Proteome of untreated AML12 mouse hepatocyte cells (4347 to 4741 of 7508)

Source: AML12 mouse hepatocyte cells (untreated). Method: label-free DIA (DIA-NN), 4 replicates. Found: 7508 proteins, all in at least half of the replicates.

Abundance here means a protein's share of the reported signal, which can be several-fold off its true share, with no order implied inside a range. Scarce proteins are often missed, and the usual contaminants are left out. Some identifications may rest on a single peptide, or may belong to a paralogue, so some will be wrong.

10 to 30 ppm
gene,name
Abcb10,"ATP-binding cassette sub-family B member 10, mitochondrial"
Abcb1a,ATP-dependent translocase ABCB1
Abcb1b/Abcb1a,ATP-dependent translocase ABCB1
Abhd1,Protein ABHD1
Abhd11,sn-1-specific diacylglycerol lipase ABHD11
Abr,Active breakpoint cluster region-related protein
Acad10,Acyl-CoA dehydrogenase family member 10
Acbd6,Acyl-CoA-binding domain-containing protein 6
Add3,Gamma-adducin
Agfg2,Arf-GAP domain and FG repeat-containing protein 2
Ago3/Ago2/Ago1,Protein argonaute-3
Aifm2,Ferroptosis suppressor protein 1
Akt1,RAC-alpha serine/threonine-protein kinase
Alkbh3,Alpha-ketoglutarate-dependent dioxygenase alkB homolog 3
Als2,Alsin
Amacr,Alpha-methylacyl-CoA racemase
Ammecr1l,AMMECR1-like protein
Angpt1,Angiopoietin-1
Anks1a,Ankyrin repeat and SAM domain-containing protein 1A
Ankzf1,tRNA endonuclease ANKZF1
Appl2,DCC-interacting protein 13-beta
Arf2,ADP-ribosylation factor 2
Arhgap18,Rho GTPase-activating protein 18
Arhgap27,Rho GTPase-activating protein 27
Arhgap35,Rho GTPase-activating protein 35
Arid2,AT-rich interactive domain-containing protein 2
Arsa,Arylsulfatase A
Asap1,"Arf-GAP with SH3 domain, ANK repeat and PH domain-containing protein 1"
Atg12,Ubiquitin-like protein ATG12
Atg2a,Autophagy-related protein 2 homolog A
Atp7a,Copper-transporting ATPase 1
Avl9,Late secretory pathway protein AVL9 homolog
B3gat3,Galactosylgalactosylxylosylprotein 3-beta-glucuronosyltransferase 3
Bad,Bcl2-associated agonist of cell death
Bcap29,B-cell receptor-associated protein 29
Bcl10,B-cell lymphoma/leukemia 10
Bcs1l,Mitochondrial chaperone BCS1
Bhmt,Betaine--homocysteine S-methyltransferase 1
Bloc1s1,Biogenesis of lysosome-related organelles complex 1 subunit 1
Bmp2k,BMP-2-inducible protein kinase
Brat1,Integrator complex assembly factor BRAT1
Ca2,Carbonic anhydrase 2
Camk2g,Calcium/calmodulin-dependent protein kinase type II subunit gamma
Cant1,Soluble calcium-activated nucleotidase 1
Capn5,Calpain-5
Cbl/Cblb,E3 ubiquitin-protein ligase CBL
Ccdc127,Coiled-coil domain-containing protein 127
Ccdc137,Coiled-coil domain-containing protein 137
Cdc42bpg,Serine/threonine-protein kinase MRCK gamma
Cdk8,Cyclin-dependent kinase 8
Cetn2,Centrin-2
Cetn3,Centrin-3
Cggbp1,CGG triplet repeat-binding protein 1
Chaf1a,Chromatin assembly factor 1 subunit A
Chmp7,Charged multivesicular body protein 7
Ciao3,Cytosolic iron-sulfur assembly component 3
Cit,Citron Rho-interacting kinase
Clasp2,CLIP-associating protein 2
Clcn2,Chloride channel protein 2
Clip2,CAP-Gly domain-containing linker protein 2
Cmc2,COX assembly mitochondrial protein 2 homolog
Cnot10,CCR4-NOT transcription complex subunit 10
Cnot6l,CCR4-NOT transcription complex subunit 6-like
Cnot8,CCR4-NOT transcription complex subunit 8
Cog1,Conserved oligomeric Golgi complex subunit 1
Cog3,Conserved oligomeric Golgi complex subunit 3
Cog8,Conserved oligomeric Golgi complex subunit 8
Commd9,COMM domain-containing protein 9
Coq5,"2-methoxy-6-polyprenyl-1,4-benzoquinol methylase, mitochondrial"
Coro7,Coronin-7
Cox7a2,"Cytochrome c oxidase subunit 7A2, mitochondrial"
Cst3,Cystatin-C
Cuedc2,CUE domain-containing protein 2
Cux1,Homeobox protein cut-like 1
Cwc27,Spliceosome-associated protein CWC27 homolog
Cyb561a3,Lysosomal membrane ascorbate-dependent ferrireductase CYB561A3
Cyb5r4,Cytochrome b5 reductase 4
Cyp27a1,"Sterol 26-hydroxylase, mitochondrial"
Dcaf11,DDB1- and CUL4-associated factor 11
Dctd,Deoxycytidylate deaminase
Dcun1d2/Dcun1d1,DCN1-like protein 2
Dcun1d4/Dcun1d5,DCN1-like protein 4
Decr2,"Peroxisomal 2,4-dienoyl-CoA reductase [(3E)-enoyl-CoA-producing]"
Dhx33,ATP-dependent RNA helicase DHX33
Dis3l2,DIS3-like exonuclease 2
Dnajc17,DnaJ homolog subfamily C member 17
Dnajc21,DnaJ homolog subfamily C member 21
Dnajc24,DnaJ homolog subfamily C member 24
Ect2,Protein ECT2
Eef1akmt2,EEF1A lysine methyltransferase 2
Eef1akmt4-Ece2,EEF1AKMT4-ECE2 readthrough transcript protein
Efr3a,Protein EFR3 homolog A
Elmod2,ELMO domain-containing protein 2
Elp4,Elongator complex protein 4
Enah,Protein enabled homolog
Ensa,Alpha-endosulfine
Esrp2,Epithelial splicing regulatory protein 2
Etnk1,Ethanolamine kinase 1
Exosc1,Exosome complex component CSL4
Fam168a,Protein FAM168A
Fam3a,Protein FAM3A
Fanci,Fanconi anemia group I protein homolog
Fbxl8,F-box/LRR-repeat protein 8
Fbxo30,F-box only protein 30
Fbxo4,F-box only protein 4
Fbxo5,F-box only protein 5
Fbxw11,F-box/WD repeat-containing protein 11
Fcsk,L-fucose kinase
Fmc1,Protein FMC1 homolog
Fn1,Fibronectin
Fn3krp,Ketosamine-3-kinase
Foxk2,Forkhead box protein K2
Frmd8,FERM domain-containing protein 8
Fuca1,Tissue alpha-L-fucosidase
Furin,Furin
Fyb1,FYN-binding protein 1
Galns,N-acetylgalactosamine-6-sulfatase
Gbe1,"1,4-alpha-glucan-branching enzyme"
Gbp7,Guanylate-binding protein 7
Gcc1,GRIP and coiled-coil domain-containing protein 1
Gde1,Glycerophosphodiester phosphodiesterase 1
Glrx2,"Glutaredoxin-2, mitochondrial"
Glrx5,"Glutaredoxin-related protein 5, mitochondrial"
Gnpat,Dihydroxyacetone phosphate acyltransferase
Gpn1,GPN-loop GTPase 1
Gpn3,GPN-loop GTPase 3
Gps2,G protein pathway suppressor 2
Gtf2e1,General transcription factor IIE subunit 1
Gtf2e2,General transcription factor IIE subunit 2
Gtf3c2,General transcription factor 3C polypeptide 2
H2ac20/Hist2h2aa1,Histone H2A type 2-C
Haus4,HAUS augmin-like complex subunit 4
Haus5,HAUS augmin-like complex subunit 5
Helz2,3'-5' exoribonuclease HELZ2
Hint3,Adenosine 5'-monophosphoramidase HINT3
Hmg20a,High mobility group protein 20A
Hps6,BLOC-2 complex member HPS6
Hs2st1,Heparan sulfate 2-O-sulfotransferase 1
Hsdl2,Hydroxysteroid dehydrogenase-like protein 2
Htt,Huntingtin
Iba57,"Iron-sulfur cluster assembly factor IBA57, mitochondrial"
Ibtk,Inhibitor of Bruton tyrosine kinase
Igf1r,Insulin-like growth factor 1 receptor
Il16,Pro-interleukin-16
Ints12,Integrator complex subunit 12
Ints14,Integrator complex subunit 14
Ints5,Integrator complex subunit 5
Itga7,Integrin alpha-7
Itgb3,Integrin beta-3
Itgb4,Integrin beta-4
Kif15,Kinesin-like protein KIF15
Kin,DNA/RNA-binding protein KIN17
Kirrel1,Kin of IRRE-like protein 1
Knstrn,Small kinetochore-associated protein
Kras,GTPase KRas
Kti12,Protein KTI12 homolog
L2hgdh,"L-2-hydroxyglutarate dehydrogenase, mitochondrial"
L3hypdh,Trans-L-3-hydroxyproline dehydratase
Lactb,"Serine beta-lactamase-like protein LACTB, mitochondrial"
Lclat1,Lysocardiolipin acyltransferase 1
Lcmt2,tRNA wybutosine-synthesizing protein 4
Lcor,Ligand-dependent corepressor
Ldb1,LIM domain-binding protein 1
Lpgat1,Acyl-CoA:lysophosphatidylglycerol acyltransferase 1
Lrrc20,Leucine-rich repeat-containing protein 20
Lyn,Tyrosine-protein kinase Lyn
Mad2l1bp,MAD2L1-binding protein
Magi3,"Membrane-associated guanylate kinase, WW and PDZ domain-containing protein 3"
Malsu1,Mitochondrial assembly of ribosomal large subunit protein 1
Man1a2,"Mannosyl-oligosaccharide 1,2-alpha-mannosidase IB"
Man2b1,Lysosomal alpha-mannosidase
Map3k5,Mitogen-activated protein kinase kinase kinase 5
Map4k4,Mitogen-activated protein kinase kinase kinase kinase 4
Mapre2,Microtubule-associated protein RP/EB family member 2
Mapt,Microtubule-associated protein tau
Mars2,"Methionine--tRNA ligase, mitochondrial"
Max,Protein max
Mecr,"Enoyl-[acyl-carrier-protein] reductase, mitochondrial"
Med15,Mediator of RNA polymerase II transcription subunit 15
Med17,Mediator of RNA polymerase II transcription subunit 17
Med20,Mediator of RNA polymerase II transcription subunit 20
Med25,Mediator of RNA polymerase II transcription subunit 25
Men1,Menin
Mettl21A,Protein N-lysine methyltransferase METTL21A
Mindy3,Ubiquitin carboxyl-terminal hydrolase MINDY-3
Mmab,Corrinoid adenosyltransferase MMAB
Mpv17,Mitochondrial inner membrane protein Mpv17
Mrm3,"rRNA methyltransferase 3, mitochondrial"
Mrpl27,Large ribosomal subunit protein bL27m
Mrpl55,Large ribosomal subunit protein mL55
Mrps18c,Small ribosomal subunit protein bS18m
mt-Nd2,NADH-ubiquinone oxidoreductase chain 2
Mtm1,Myotubularin
Mtmr4,"Phosphatidylinositol-3,5-bisphosphate 3-phosphatase MTMR4"
Mtmr6,"Phosphatidylinositol-3,5-bisphosphate 3-phosphatase MTMR6"
Mtmr9,Myotubularin-related protein 9
Mtor,Serine/threonine-protein kinase mTOR
Mug1,Murinoglobulin-1
Naa16,"N-alpha-acetyltransferase 16, NatA auxiliary subunit"
Naa20,N-alpha-acetyltransferase 20
Nab1,NGFI-A-binding protein 1
Nags,"N-acetylglutamate synthase, mitochondrial"
Naprt,Nicotinate phosphoribosyltransferase
Natd1,Protein NATD1
Nbn,Nibrin
Ncapd3,Condensin-2 complex subunit D3
Ncf1,Neutrophil cytosol factor 1
Ncoa3,Nuclear receptor coactivator 3
Ncor2,Nuclear receptor corepressor 2
Ndc80,Kinetochore protein NDC80 homolog
Ndufb8,"NADH dehydrogenase [ubiquinone] 1 beta subcomplex subunit 8, mitochondrial"
Nelfa,Negative elongation factor A
Nelfe,Negative elongation factor E
Ngdn,Neuroguidin
Nkap,NF-kappa-B-activating protein
Nkiras2,NF-kappa-B inhibitor-interacting Ras-like protein 2
Nme4,"Nucleoside diphosphate kinase, mitochondrial"
Nol10,Nucleolar protein 10
Nsd2,Histone-lysine N-methyltransferase NSD2
Nudt8,Mitochondrial coenzyme A diphosphatase NUDT8
Onecut2,One cut domain family member 2
Orc4,Origin recognition complex subunit 4
Orc5,Origin recognition complex subunit 5
Ormdl1/Ormdl2,ORM1-like protein 1
Osbpl2,Oxysterol-binding protein-related protein 2
P2rx4,P2X purinoceptor 4
Pah,Phenylalanine-4-hydroxylase
Pak6/Pak4,Serine/threonine-protein kinase PAK 6
Palm,Paralemmin-1
Pard3,Partitioning defective 3 homolog
Parg,Poly(ADP-ribose) glycohydrolase
Parp3,Protein mono-ADP-ribosyltransferase PARP3
Pax5,Paired box protein Pax-5
Pctp,Phosphatidylcholine transfer protein
Pdf,"Peptide deformylase, mitochondrial"
Pdzd11,PDZ domain-containing protein 11
Pex14,Peroxisomal membrane protein PEX14
Pex3,Peroxisomal biogenesis factor 3
Pgm2l1,"Glucose 1,6-bisphosphate synthase"
Phc2,Polyhomeotic-like protein 2
Phip,PH-interacting protein
Phka1,"Phosphorylase b kinase regulatory subunit alpha, skeletal muscle isoform"
Phykpl,5-phosphohydroxy-L-lysine phospho-lyase
Pi4k2b,Phosphatidylinositol 4-kinase type 2-beta
Pip4k2b,Phosphatidylinositol 5-phosphate 4-kinase type-2 beta
Pkp2,Plakophilin-2
Plekha1,Pleckstrin homology domain-containing family A member 1
Plekha7,Pleckstrin homology domain-containing family A member 7
Plekhf2,Pleckstrin homology domain-containing family F member 2
Plpp3,Phospholipid phosphatase 3
Plscr2,Phospholipid scramblase 2
Pogz,Pogo transposable element with ZNF domain
Polr1g,DNA-directed RNA polymerase I subunit RPA34
Polr3e,DNA-directed RNA polymerase III subunit RPC5
Polr3f,DNA-directed RNA polymerase III subunit RPC6
Pom121,Nuclear envelope pore membrane protein POM 121
Pop4,Ribonuclease P protein subunit p29
Ppfia3/Ppfia2,Liprin-alpha-3
Ppic,Peptidyl-prolyl cis-trans isomerase C
Ppil2,RING-type E3 ubiquitin-protein ligase PPIL2
Ppp1r10,Serine/threonine-protein phosphatase 1 regulatory subunit 10
Ppp1r11,E3 ubiquitin-protein ligase PPP1R11
Prelid1,"PRELI domain-containing protein 1, mitochondrial"
Prkra,Interferon-inducible double-stranded RNA-dependent protein kinase activator A
Prodh,"Proline dehydrogenase 1, mitochondrial"
Prox1,Prospero homeobox protein 1
Psca,Prostate stem cell antigen
Ptcd2,"Pentatricopeptide repeat-containing protein 2, mitochondrial"
Ptpn9,Tyrosine-protein phosphatase non-receptor type 9
Pttg1ip,Pituitary tumor-transforming gene 1 protein-interacting protein
Pus10,tRNA pseudouridine synthase Pus10
Pycr1,"Pyrroline-5-carboxylate reductase 1, mitochondrial"
Pyroxd1,Pyridine nucleotide-disulfide oxidoreductase domain-containing protein 1
Q3TQI7,Splicing factor C9orf78 homolog
Q80WR5,UPF0688 protein C1orf174 homolog
Qsox2,Sulfhydryl oxidase 2
Rab22a,Ras-related protein Rab-22A
Rab33b,Ras-related protein Rab-33B
Rab9b/Rab9a,Ras-related protein Rab-9B
Rabac1,Prenylated Rab acceptor protein 1
Rai1,Retinoic acid-induced protein 1
Ralgapb,Ral GTPase-activating protein subunit beta
Ramac,RNA guanine-N7 methyltransferase activating subunit
Rars2,"Probable arginine--tRNA ligase, mitochondrial"
Rbm19,Probable RNA-binding protein 19
Rbm38,RNA-binding protein 38
Rdh14,Retinol dehydrogenase 14
Reep4,Receptor expression-enhancing protein 4
Relch,RAB11-binding protein RELCH
Retreg2,Reticulophagy regulator 2
Rex1bd,Required for excision 1-B domain-containing protein
Rin3,Ras and Rab interactor 3
Riok3,Serine/threonine-protein kinase RIO3
Ripor1,Rho family-interacting cell polarization regulator 1
Rnaseh2b,Ribonuclease H2 subunit B
Rnaseh2c,Ribonuclease H2 subunit C
Rnaset2a/Rnaset2b,Ribonuclease T2-A
Rpe,Ribulose-phosphate 3-epimerase
Rps6kb1,Ribosomal protein S6 kinase beta-1
Rptor,Regulatory-associated protein of mTOR
Rpusd2,Pseudouridylate synthase RPUSD2
Rpusd4,"Pseudouridylate synthase RPUSD4, mitochondrial"
Rraga,Ras-related GTP-binding protein A
Rrp7a,Ribosomal RNA-processing protein 7 homolog A
Rufy2,RUN and FYVE domain-containing protein 2
S100a4,Protein S100-A4
Scamp1,Secretory carrier-associated membrane protein 1
Sdf2l1,Stromal cell-derived factor 2-like protein 1
Sdhaf2,"Succinate dehydrogenase assembly factor 2, mitochondrial"
Sec22a,Vesicle-trafficking protein SEC22a
Septin6,Septin-6
Setd2,Histone-lysine N-methyltransferase SETD2
Slain2,SLAIN motif-containing protein 2
Slc25a16,Solute carrier family 25 member 16
Slc25a25,Mitochondrial adenyl nucleotide antiporter SLC25A25
Slc25a45,Solute carrier family 25 member 45
Slc31a1,High affinity copper uptake protein 1
Slc35a2,UDP-galactose translocator
Slc35b4,Nucleotide sugar transporter SLC35B4
Slc38a10,Solute carrier family 38 member 10
Slc4a7,Sodium bicarbonate cotransporter 3
Slu7,Pre-mRNA-splicing factor SLU7
Smad1/Smad5,Mothers against decapentaplegic homolog 1
Smarca2,SWI/SNF-related matrix-associated actin-dependent regulator of chromatin subfamily A member 2
Smarcd1/Smarcd3,SWI/SNF-related matrix-associated actin-dependent regulator of chromatin subfamily D member 1
Smtn,Smoothelin
Smyd5,Protein-lysine N-trimethyltransferase SMYD5
Socs6,Suppressor of cytokine signaling 6
Spc25,Kinetochore protein Spc25
Specc1l,Cytospin-A
Srfbp1,Serum response factor-binding protein 1
Stat2,Signal transducer and activator of transcription 2
Stk38l/Stk38,Serine/threonine-protein kinase 38-like
Stx11,Syntaxin-11
Synj2bp,Synaptojanin-2-binding protein
Sytl5,Synaptotagmin-like protein 5
Szrd1,SUZ RNA-binding domain-containing
Tacc1,Transforming acidic coiled-coil-containing protein 1
Taf9,Transcription initiation factor TFIID subunit 9
Tarbp2,RISC-loading complex subunit TARBP2
Tatdn1,Deoxyribonuclease TATDN1
Tbc1d13,TBC1 domain family member 13
Tbc1d5,TBC1 domain family member 5
Tcf25,Ribosome quality control complex subunit TCF25
Tead1,Transcriptional enhancer factor TEF-1
Tefm,"Transcription elongation factor, mitochondrial"
Tex30,Testis-expressed protein 30
Tfb1m,"Dimethyladenosine transferase 1, mitochondrial"
Tgoln1,Trans-Golgi network integral membrane protein 1
Timm9,Mitochondrial import inner membrane translocase subunit Tim9
Tmco6,Transmembrane and coiled-coil domain-containing protein 6
Tmem120a,Transmembrane protein 120A
Tmem123,Porimin
Tmem168,Transmembrane protein 168
Tmem59,Transmembrane protein 59
Tmem82,Transmembrane protein 82
Tnip1,TNFAIP3-interacting protein 1
Top3b,DNA topoisomerase 3-beta-1
Topbp1,DNA topoisomerase 2-binding protein 1
Tox4,TOX high mobility group box family member 4
Tpcn1,Two pore calcium channel protein 1
Traf2,TNF receptor-associated factor 2
Trappc12,Trafficking protein particle complex subunit 12
Trappc9,Trafficking protein particle complex subunit 9
Trim41,E3 ubiquitin-protein ligase TRIM41
Ttc5,Tetratricopeptide repeat protein 5
Ubap1,Ubiquitin-associated protein 1
Ube2b,Ubiquitin-conjugating enzyme E2 B
Ubr3,E3 ubiquitin-protein ligase UBR3
Ugt1a7,UDP-glucuronosyltransferase 1A7
Ugt1a9,UDP-glucuronosyltransferase 1A9
Use1,Vesicle transport protein USE1
Usp16,Ubiquitin carboxyl-terminal hydrolase 16
Vps18,Vacuolar protein sorting-associated protein 18 homolog
Vps39,Vam6/Vps39-like protein
Vwf,von Willebrand factor
Wdr33,pre-mRNA 3' end processing protein WDR33
Wipf1,WAS/WASL-interacting protein family member 1
Wipi1,WD repeat domain phosphoinositide-interacting protein 1
Wls,Protein wntless homolog
Wnt10a,Protein Wnt-10a
Wtap,Pre-mRNA-splicing regulator WTAP
Wwc1,Protein KIBRA
Ylpm1,YLP motif-containing protein 1
Yrdc,Threonylcarbamoyl-AMP synthase
Zc3h13,Zinc finger CCCH domain-containing protein 13
Zc3h4,Zinc finger CCCH domain-containing protein 4
Zc3hc1,Zinc finger C3HC-type protein 1
Zdhhc6,Palmitoyltransferase ZDHHC6
Zfp36l2,mRNA decay activator protein ZFP36L2
Zfp42/Yy1,Zinc finger protein 42
Znf830,Zinc finger protein 830
Zswim8,Zinc finger SWIM domain-containing protein 8
Zwilch,Protein zwilch homolog
Zzef1,Zinc finger ZZ-type and EF-hand domain-containing protein 1